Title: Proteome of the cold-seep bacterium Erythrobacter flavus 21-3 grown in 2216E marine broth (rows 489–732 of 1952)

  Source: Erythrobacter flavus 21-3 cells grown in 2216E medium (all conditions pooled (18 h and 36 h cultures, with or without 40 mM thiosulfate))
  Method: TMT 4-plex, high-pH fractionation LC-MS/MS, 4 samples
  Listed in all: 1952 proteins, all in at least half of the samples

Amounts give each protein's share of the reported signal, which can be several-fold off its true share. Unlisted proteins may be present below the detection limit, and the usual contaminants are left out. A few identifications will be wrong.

D0Y83_15360 (pimeloyl-CoA dehydrogenase small subunit): 0.062%; D0Y83_08530 (HTH luxR-type domain-containing protein): 0.062%; ftsY (signal recognition particle-docking protein FtsY): 0.062%; D0Y83_06775 (peptidylprolyl isomerase): 0.062%; argJ (bifunctional glutamate N-acetyltransferase/amino-acid acetyltransferase ArgJ): 0.062%; D0Y83_12460 (glycosyltransferase family 1 protein): 0.062%; D0Y83_07485 (type 1 glutamine amidotransferase): 0.062%; D0Y83_08945 (CusA/CzcA family heavy metal efflux RND transporter): 0.062%; D0Y83_03660 (Tellurite resistance protein TerB): 0.061%; D0Y83_06945 (4-hydroxy-3-methylbut-2-enyl diphosphate reductase): 0.061%; D0Y83_13055 (LysR family transcriptional regulator): 0.061%; D0Y83_12265 (DUF1318 domain-containing protein): 0.061%; D0Y83_04975 (Bacterial surface antigen (D15) domain-containing protein): 0.061%.
D0Y83_01090 (glutamate--tRNA ligase): 0.061%; raiA (ribosome-associated translation inhibitor RaiA): 0.061%; D0Y83_07255 (phosphoserine transaminase): 0.061%; D0Y83_04910 (glutathione-dependent formaldehyde dehydrogenase): 0.061%; grpE (nucleotide exchange factor GrpE): 0.061%; D0Y83_03240 (adenosine kinase): 0.061%; D0Y83_13320 (glycoside hydrolase family 15 protein): 0.061%; D0Y83_13235 (nitroreductase): 0.06%; D0Y83_02855 (helicase): 0.06%; D0Y83_13375 (transcriptional regulator): 0.06%; D0Y83_10630 (VWA domain-containing protein): 0.06%; D0Y83_13395 (HlyC/CorC family transporter): 0.06%; D0Y83_06295 (alkene reductase): 0.06%.
D0Y83_09455 (glutathione S-transferase family protein): 0.06%; D0Y83_08650 (50S ribosomal protein L31): 0.06%; D0Y83_11550 (phosphoribosylglycinamide synthetase): 0.06%; D0Y83_08425 (DNA-binding response regulator): 0.06%; panB (3-methyl-2-oxobutanoate hydroxymethyltransferase): 0.059%; D0Y83_11490 (enoyl-ACP reductase): 0.059%; D0Y83_15495 (phosphoglucosamine mutase): 0.059%; D0Y83_05175 (Tim44 domain-containing protein): 0.059%; D0Y83_11625 (polysaccharide export protein): 0.059%; D0Y83_01945 (DNA-binding response regulator): 0.059%; D0Y83_12010 (EAL domain-containing protein): 0.059%; D0Y83_10635 (chemotaxis protein): 0.059%; D0Y83_15705 (PBP1A family penicillin-binding protein): 0.059%.
D0Y83_12950 (30S ribosomal protein S19): 0.059%; trpC (indole-3-glycerol phosphate synthase TrpC): 0.059%; D0Y83_15570 (GAF domain-containing protein): 0.059%; D0Y83_09575 (peroxiredoxin): 0.059%; D0Y83_00350 (Uncharacterized protein): 0.059%; D0Y83_04540 (ATP-dependent protease): 0.059%; D0Y83_06995 (amidohydrolase): 0.058%; D0Y83_12360 (DNA helicase II): 0.058%; D0Y83_11785 (2-oxoacid:ferredoxin oxidoreductase subunit beta): 0.058%; D0Y83_13585 (cysteine--tRNA ligase): 0.058%; D0Y83_09990 (general stress protein): 0.058%; D0Y83_11530 (penicillin-binding protein): 0.058%; D0Y83_11715 (DUF1330 domain-containing protein): 0.057%.
D0Y83_08885 (TolC family protein): 0.057%; D0Y83_08735 (thiamine pyrophosphate-binding protein): 0.057%; D0Y83_15640 (Uncharacterized protein): 0.057%; D0Y83_13485 (protein-disulfide isomerase): 0.057%; D0Y83_10605 (DUF1343 domain-containing protein): 0.057%; D0Y83_04265 (DNA translocase FtsK): 0.057%; D0Y83_07735 (translation initiation factor IF-1): 0.057%; D0Y83_11800 (RNA pyrophosphohydrolase): 0.057%; D0Y83_00400 (transcriptional regulator): 0.057%; D0Y83_11700 (lytic transglycosylase domain-containing protein): 0.057%; D0Y83_06675 (lactoylglutathione lyase): 0.056%; ntrC (nitrogen regulation protein NR(I)): 0.056%; D0Y83_06950 (Lipoprotein): 0.056%.
D0Y83_12925 (30S ribosomal protein S17): 0.056%; D0Y83_02365 (50S ribosomal protein L20): 0.056%; D0Y83_13355 (NifU family protein): 0.056%; D0Y83_07360 (methionyl-tRNA formyltransferase): 0.056%; D0Y83_04115 (acetyl-CoA C-acyltransferase): 0.055%; D0Y83_11485 (D-glycerate dehydrogenase): 0.055%; D0Y83_10140 (ketol-acid reductoisomerase): 0.055%; recG (ATP-dependent DNA helicase RecG): 0.055%; D0Y83_03300 (DNA-binding response regulator): 0.055%; D0Y83_12425 (Tetratricopeptide repeat protein): 0.055%; D0Y83_12515 (GNAT family N-acetyltransferase): 0.055%; D0Y83_13640 (OmpA family protein): 0.055%; D0Y83_10715 (DUF885 family protein): 0.055%.
D0Y83_03075 (DNA-binding response regulator): 0.054%; D0Y83_07665 (CpaF family protein): 0.054%; D0Y83_02425 (biopolymer transporter ExbD): 0.054%; D0Y83_10205 (polyprenyl synthetase family protein): 0.054%; D0Y83_08550 (TonB-dependent receptor): 0.054%; D0Y83_11430 (NAD(P)H-dependent oxidoreductase subunit E): 0.054%; D0Y83_08935 (TolC family protein): 0.054%; D0Y83_04400 (Uncharacterized protein): 0.054%; D0Y83_05120 (class I SAM-dependent methyltransferase): 0.054%; D0Y83_00070 (YihA family ribosome biogenesis GTP-binding protein): 0.054%; D0Y83_13260 (carboxynorspermidine decarboxylase): 0.054%; D0Y83_11275 (CTP synthase): 0.054%; D0Y83_10810 (Uncharacterized protein): 0.053%.
D0Y83_11445 (NADH-quinone oxidoreductase subunit C): 0.053%; fghA (S-formylglutathione hydrolase): 0.053%; D0Y83_02560 (2,3-diphosphoglycerate-dependent phosphoglycerate mutase): 0.053%; D0Y83_03275 (50S ribosomal protein L28): 0.053%; argH (argininosuccinate lyase): 0.053%; zwf (glucose-6-phosphate dehydrogenase): 0.053%; D0Y83_15080 (riboflavin synthase): 0.053%; grxC (glutaredoxin 3): 0.053%; cobS (cobaltochelatase subunit CobS): 0.052%; D0Y83_10670 (glutathione synthase): 0.052%; D0Y83_08405 (ATP-binding cassette domain-containing protein): 0.052%; D0Y83_01775 (ATP-binding protein): 0.052%; D0Y83_14000 (NAD(P)-dependent glycerol-3-phosphate dehydrogenase): 0.052%.
D0Y83_05885 (aminomethyl-transferring glycine dehydrogenase subunit GcvPA): 0.052%; D0Y83_00620 (Reverse transcriptase domain-containing protein): 0.052%; argC (N-acetyl-gamma-glutamyl-phosphate reductase): 0.052%; D0Y83_09425 (branched-chain amino acid aminotransferase): 0.052%; D0Y83_04415 (ABC transporter ATP-binding protein): 0.051%; D0Y83_08140 (pyrrolo-quinoline quinone): 0.051%; D0Y83_04735 (efflux transporter outer membrane subunit): 0.051%; D0Y83_08155 (glutamate--cysteine ligase): 0.051%; plsX (phosphate acyltransferase PlsX): 0.051%; D0Y83_13315 (trehalose-6-phosphate synthase): 0.051%; D0Y83_02985 (kinase/pyrophosphorylase): 0.051%; secD (protein translocase subunit SecD): 0.051%; D0Y83_09700 (TonB-dependent receptor): 0.051%.
D0Y83_12070 (30S ribosomal protein S6): 0.051%; ccoG (cytochrome c oxidase accessory protein CcoG): 0.051%; D0Y83_06735 (ABC transporter): 0.05%; D0Y83_05680 (efflux transporter outer membrane subunit): 0.05%; D0Y83_08915 (acetolactate synthase large subunit): 0.05%; D0Y83_01280 (SDR family NAD(P)-dependent oxidoreductase): 0.05%; D0Y83_13670 (F0F1 ATP synthase subunit delta): 0.05%; D0Y83_11045 (RNA chaperone Hfq): 0.05%; D0Y83_14240 (GcrA cell cycle regulator): 0.05%; D0Y83_12275 (exoprotein): 0.05%; D0Y83_11100 (carbonic anhydrase): 0.05%; D0Y83_10345 (carbamoyl-phosphate synthase small subunit): 0.05%; D0Y83_13980 (Mitochondrial inner membrane protein): 0.049%.
trpS (tryptophan--tRNA ligase): 0.049%; D0Y83_03940 (UTP--glucose-1-phosphate uridylyltransferase): 0.049%; D0Y83_02310 (TonB-dependent receptor): 0.049%; D0Y83_08300 (GFA family protein): 0.049%; D0Y83_02610 (3(2),5-bisphosphate nucleotidase CysQ): 0.049%; D0Y83_05690 (efflux RND transporter periplasmic adaptor subunit): 0.049%; D0Y83_13565 (aldehyde dehydrogenase family protein): 0.049%; D0Y83_03805 (cytochrome P450): 0.049%; D0Y83_02865 (ferredoxin family protein): 0.049%; D0Y83_05515 (bifunctional (p)ppGpp synthetase/guanosine-3,5-bis(diphosphate) 3-pyrophosphohydrolase): 0.049%; D0Y83_11440 (Lipoprotein): 0.049%; bfr (bacterioferritin): 0.049%; D0Y83_02595 (DUF3035 domain-containing protein): 0.049%.
D0Y83_15510 (LOG family protein): 0.048%; D0Y83_13410 (PhoH family protein): 0.048%; D0Y83_06465 (sulfotransferase family protein): 0.048%; ilvB (biosynthetic-type acetolactate synthase large subunit): 0.048%; phoU (phosphate transport system regulatory protein PhoU): 0.048%; D0Y83_13830 (arginine N-succinyltransferase): 0.048%; maiA (maleylacetoacetate isomerase): 0.048%; mrdA (penicillin-binding protein 2): 0.048%; D0Y83_07575 (NAD(P) transhydrogenase subunit alpha): 0.048%; D0Y83_06850 (Uncharacterized protein): 0.048%; D0Y83_11270 (heat-shock protein): 0.048%; D0Y83_02910 (GAF domain-containing protein): 0.048%; D0Y83_12450 (heparinase): 0.048%.
D0Y83_03210 (SUF system Fe-S cluster assembly protein): 0.047%; D0Y83_13530 (MBL fold metallo-hydrolase): 0.047%; D0Y83_15680 (xanthine dehydrogenase family protein molybdopterin-binding subunit): 0.047%; D0Y83_09270 (carboxymuconolactone decarboxylase family protein): 0.047%; D0Y83_09905 (inositol monophosphatase): 0.047%; D0Y83_11345 (sensor histidine kinase): 0.047%; D0Y83_02945 (Uncharacterized protein): 0.047%; tldD (metalloprotease TldD): 0.047%; D0Y83_14010 (DUF3520 domain-containing protein): 0.047%; D0Y83_10250 (tRNA guanosine(34) transglycosylase Tgt): 0.047%; D0Y83_02415 (energy transducer TonB): 0.047%; D0Y83_13480 (protein-disulfide isomerase): 0.047%; D0Y83_12385 (multidrug transporter): 0.047%.
D0Y83_08540 (DUF917 domain-containing protein): 0.047%; D0Y83_00675 (LacI family DNA-binding transcriptional regulator): 0.046%; D0Y83_11920 (SDR family oxidoreductase): 0.046%; D0Y83_07175 (UDP-N-acetylmuramate dehydrogenase): 0.046%; D0Y83_10490 (alkaline phosphatase family protein): 0.046%; D0Y83_15050 (ankyrin repeat domain-containing protein): 0.046%; D0Y83_06710 (7-carboxy-7-deazaguanine synthase QueE): 0.046%; D0Y83_11055 (HAMP domain-containing protein): 0.046%; mnmE (tRNA uridine-5-carboxymethylaminomethyl(34) synthesis GTPase MnmE): 0.046%; D0Y83_12200 (TIGR02300 family protein): 0.046%; D0Y83_15675 (ferrochelatase): 0.046%; D0Y83_06315 (S9 family peptidase): 0.045%; rpmG (50S ribosomal protein L33): 0.045%.
D0Y83_11955 (pyrroline-5-carboxylate reductase): 0.045%; D0Y83_12565 (response regulator): 0.045%; D0Y83_08765 (LysR family transcriptional regulator): 0.045%; D0Y83_04080 (ATP-binding cassette domain-containing protein): 0.045%; D0Y83_11840 (3-hydroxybutyrate dehydrogenase): 0.045%; D0Y83_12485 (Uncharacterized protein): 0.045%; D0Y83_02605 (OmpA family protein): 0.044%; pyk (pyruvate kinase): 0.044%; pabB (aminodeoxychorismate synthase component I): 0.044%; D0Y83_04695 (DUF4852 domain-containing protein): 0.044%; D0Y83_00135 (Uncharacterized protein): 0.044%; D0Y83_04355 (L-serine ammonia-lyase): 0.044%; phaZ (polyhydroxyalkanoate depolymerase): 0.044%.
D0Y83_03320 (peptidase M48): 0.044%; D0Y83_07240 (PadR family transcriptional regulator): 0.044%; D0Y83_10870 (TatD family deoxyribonuclease): 0.044%; obgE: 0.044%; D0Y83_08000 (alpha/beta hydrolase): 0.044%; D0Y83_03840 (LLM class flavin-dependent oxidoreductase): 0.044%; D0Y83_12840 (30S ribosomal protein S11): 0.043%; proB (glutamate 5-kinase): 0.043%; D0Y83_11740 (lipoprotein-releasing ABC transporter permease subunit): 0.043%; D0Y83_07865 (SDR family NAD(P)-dependent oxidoreductase): 0.043%; prfA (peptide chain release factor 1): 0.043%; D0Y83_03705 (DAGKc domain-containing protein): 0.043%; D0Y83_00715 (alpha/beta hydrolase): 0.043%.
D0Y83_13060 (RNA degradosome polyphosphate kinase): 0.043%; D0Y83_04025 (glutamate synthase subunit beta): 0.043%; maf (septum formation protein Maf): 0.043%; D0Y83_11675 (dihydroxy-acid dehydratase): 0.043%; D0Y83_15430 (LptF/LptG family permease): 0.043%; D0Y83_11730 (Uncharacterized protein): 0.043%; D0Y83_06180 (LacI family transcriptional regulator): 0.043%; D0Y83_03990 (OstA family protein): 0.043%; addB (double-strand break repair protein AddB): 0.043%; D0Y83_03845 (Tetratricopeptide repeat protein): 0.043%; D0Y83_10560 (phosphoribosyl-AMP cyclohydrolase): 0.043%; D0Y83_15305 (aldehyde dehydrogenase family protein): 0.043%; D0Y83_11105 (NYN domain-containing protein): 0.043%.
D0Y83_03255 (exodeoxyribonuclease VII large subunit): 0.042%; D0Y83_01060 (DUF2312 domain-containing protein): 0.042%; D0Y83_07000 (threonine ammonia-lyase): 0.042%; D0Y83_07850 (ATP phosphoribosyltransferase): 0.042%; trpD (anthranilate phosphoribosyltransferase): 0.042%; D0Y83_13900 (ABC transporter ATP-binding protein): 0.042%; D0Y83_15185 (LacI family DNA-binding transcriptional regulator): 0.042%; D0Y83_05200 (alkyl hydroperoxide reductase subunit F): 0.042%; D0Y83_14630 (class A beta-lactamase-related serine hydrolase): 0.042%; D0Y83_02075 (PilZ domain-containing protein): 0.042%; rlmB (23S rRNA (guanosine(2251)-2-O)-methyltransferase RlmB): 0.042%; rsmH (16S rRNA (cytosine(1402)-N(4))-methyltransferase RsmH): 0.042%; sppA (signal peptide peptidase SppA): 0.042%.
D0Y83_04120 (carnitine dehydratase): 0.042%; D0Y83_02710 (UDP-N-acetyl-D-mannosamine dehydrogenase): 0.042%; D0Y83_11665 (NAD(P)H-hydrate dehydratase): 0.042%; D0Y83_00125 (adenylosuccinate synthase): 0.041%; D0Y83_13505 (integration host factor subunit alpha): 0.041%; D0Y83_09585 (PAS domain-containing protein): 0.041%; D0Y83_05975 (enoyl-CoA hydratase/isomerase family protein): 0.041%; D0Y83_07500 (PRC-barrel domain-containing protein): 0.041%; D0Y83_03655 (ATP-binding protein): 0.041%; D0Y83_05715 (xanthine dehydrogenase family protein subunit M): 0.041%.